## Homo sapiens KIAA0040 (Uncharacterized protein KIAA0040)

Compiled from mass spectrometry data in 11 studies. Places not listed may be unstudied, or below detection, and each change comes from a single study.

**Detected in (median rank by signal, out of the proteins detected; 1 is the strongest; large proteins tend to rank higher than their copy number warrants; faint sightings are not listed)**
- blood neutrophils: no. 3500 of 5000 (1 study)
- OVCAR-3 cells: no. 4400 of 7300 (1 study)
- MCF10A cells: no. 4100 of 6300 (1 study)
- articular chondrocytes: no. 4800 of 7200 (1 study)
- N/TERT-1 keratinocytes: no. 4700 of 6900 (1 study)
- ovarian tumor: no. 6200 of 8900 (1 study)

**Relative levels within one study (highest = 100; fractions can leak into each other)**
- BT-20 cells 100, HCC1419 cells 77, T47D cells 77, HCC1143 cells 70, down to CAL-51 cells 33
- SUM185PE cells 100, HCC1937 cells 100, MDA-MB-468 cells 97, MDA-MB-453 cells 85, down to BT-549 cells 27
- MN-60 cells 100, MHH-CALL-3 cells 89, NALM-16 cells 79, COG-LL-319h cells 77, down to MOLT-14 cells 8

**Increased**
- lysosomes isolated by Lyso-IP from human K562 CRISPRi cells (total lysosomal extract); MYLIP knockdown vs non-targeting control: 1.7-fold (n=3)
- lysosomes isolated by Lyso-IP from human K562 CRISPRi cells (total lysosomal extract); ATP6V1E1 knockdown vs non-targeting control: 2.5-fold (n=3)

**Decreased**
- early-stage non-small cell lung cancer tumours; large cell carcinoma vs adenocarcinoma: 1.3-fold (n=22)
- early-stage non-small cell lung cancer tumours; large cell neuroendocrine carcinoma vs adenocarcinoma: 1.3-fold (n=10)